Title: Bordetella pertussis gmk – Guanylate kinase [Q7VXZ3]

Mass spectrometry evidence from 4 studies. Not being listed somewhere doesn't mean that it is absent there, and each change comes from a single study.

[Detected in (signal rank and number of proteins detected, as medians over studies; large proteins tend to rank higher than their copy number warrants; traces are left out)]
cultured cells: no. 490 of 1500 (4 studies, 270 to 610)

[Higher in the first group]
iron-depleted vs iron-replete medium, hfq mutant [Bordetella pertussis Tohama I cultured in Steiner-Scholte medium]: quantified only in hfq mutant iron-depleted (n=4)

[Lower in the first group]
hfq deletion vs wild type, both in iron-replete medium [Bordetella pertussis Tohama I cultured in Steiner-Scholte medium]: quantified only in WT iron-replete (n=4)